## Proteins co-purifying with His-tagged ClpX from Mycobacterium smegmatis versus an untagged wild-type control

ClpX is a AAA+ unfoldase that recognizes substrate proteins, unfolds them and threads them into the ClpP1P2 protease, which is essential in mycobacteria. N-terminally His-tagged Mycobacterium tuberculosis ClpX was overproduced in M. smegmatis mc2155. Cell lysates were passed over nickel beads in the presence of the slowly hydrolysable ATP analogue ATPγS, which locks ClpX in its substrate-binding state so that bound proteins are held rather than degraded. Proteins eluted at high imidazole were compared with the same purification from wild-type cells carrying no tagged ClpX.

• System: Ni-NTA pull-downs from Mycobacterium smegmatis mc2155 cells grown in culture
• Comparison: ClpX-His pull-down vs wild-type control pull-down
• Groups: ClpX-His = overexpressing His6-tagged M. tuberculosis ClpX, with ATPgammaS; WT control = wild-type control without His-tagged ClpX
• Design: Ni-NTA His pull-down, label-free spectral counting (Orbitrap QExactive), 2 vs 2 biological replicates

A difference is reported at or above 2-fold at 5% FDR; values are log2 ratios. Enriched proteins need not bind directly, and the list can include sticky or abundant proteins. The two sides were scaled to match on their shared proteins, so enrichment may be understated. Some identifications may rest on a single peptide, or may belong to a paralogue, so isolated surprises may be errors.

Of 2368 proteins tested, 48 were enriched.

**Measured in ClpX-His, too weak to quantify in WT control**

| gene or accession | protein name | replicates detected |
| --- | --- | --- |
| gi|399987462 | XRE family transcriptional regulator | 2/2 |
| gi|399984920 | hypothetical protein MSMEI_0492 | 2/2 |
| gi|399988283 | regulatory protein | 2/2 |
| gi|399985588 | hypothetical protein MSMEI_1165 | 2/2 |
| gi|399987541 | DNA methylase (Methyltransferase) | 2/2 |
| gi|399985803 | ECF subfamily RNA polymerase sigma-24 subunit | 2/2 |
| gi|399988830 | ABC transporter substrate-binding protein | 2/2 |
| gi|399987362 | secreted solute-binding protein,aminodeoxychorismate lyase-like protein | 2/2 |
| gi|399990297 | DNA repair protein radA | 2/2 |
| gi|399989763 | aliphatic sulfonates family ABC transporter, periplasmic ligand-binding protein | 2/2 |
| gi|399989313 | methionine aminopeptidase | 2/2 |
| gi|399990488 | Cobyric acid synthase CobQ2 | 2/2 |
| gi|399990616 | hypothetical protein MSMEI_6246 | 2/2 |
| gi|399988391 | Major facilitator superfamily MFS_1 | 2/2 |
| gi|399984500 | hypothetical protein MSMEI_0071 | 2/2 |
| gi|399991099 | leucyl-tRNA synthetase | 2/2 |
| gi|399986542 | TetR family transcriptional regulator | 2/2 |
| gi|399989765 | aliphatic sulfonates import ATP-binding protein ssuB | 2/2 |
| gi|399985422 |  | 2/2 |
| gi|399986725 | lipoprotein lppZ | 2/2 |
| gi|399987255 | short-chain dehydrogenase | 2/2 |
| gi|399987369 | cytoplasmic peptidase PepQ | 2/2 |
| gi|399989363 | ABC transporter | 2/2 |
| gi|399988165 | aliphatic sulfonates import ATP-binding protein ssuB | 2/2 |
| gi|399987969 | MerR family transcriptional regulator | 2/2 |
| gi|399985763 | transmembrane transport protein MmpL1 | 2/2 |
| gi|399990733 | short-chain dehydrogenase | 2/2 |
| gi|399988874 | aliphatic sulfonates import ATP-binding protein ssuB | 2/2 |
| gi|399986952 | IclR family transcriptional regulator | 2/2 |
| gi|399987257 | aldo-keto reductase | 2/2 |
| gi|399989186 | acetyl-CoA acetyltransferase | 2/2 |
| gi|399988336 | hypothetical protein MSMEI_3933 | 2/2 |
| gi|399984923 | sugar ABC transporter ATP-binding protein | 2/2 |
| gi|399990261 | LacI family transcriptional regulator | 2/2 |
| gi|399986791 | tRNA (guanine-N(1)-)-methyltransferase | 2/2 |
| gi|399988807 | sulfate/thiosulfate ABC transporter, ATP-binding protein | 2/2 |
| gi|399991101 | hypothetical protein MSMEI_6731 | 2/2 |
| gi|399985630 | nifS-like class-V aminotransferase | 2/2 |
| gi|399985636 | hypothetical protein MSMEI_1213 | 2/2 |
| gi|399988609 | HAD-superfamily hydrolase | 2/2 |
| gi|399988446 | hypothetical protein MSMEI_4043 | 2/2 |
| gi|399986908 | aminoglycoside phosphotransferase | 2/2 |
| gi|399984906 | LacI family transcriptional regulator | 2/2 |
| gi|399989688 | alkylated DNA repair protein | 2/2 |
| gi|399989958 | succinyldiaminopimelate aminotransferase | 2/2 |
| gi|399986942 | AraC family transcriptional regulator | 2/2 |
| gi|399991028 | LysR family transcriptional regulator | 2/2 |
| gi|399990762 | integral membrane protein | 2/2 |

The proteins found only with tagged ClpX include the DNA repair protein RadA, a DNA methylase, an XRE-family transcriptional regulator, a regulatory protein and an ECF-family sigma factor, which fits links between ClpX and DNA maintenance and gene regulation. Co-purification cannot tell direct binders from ClpX substrates trapped by ATPγS or from proteins bridged through other partners. Proteins seen only in the tagged samples at low spectral counts may include chance identifications.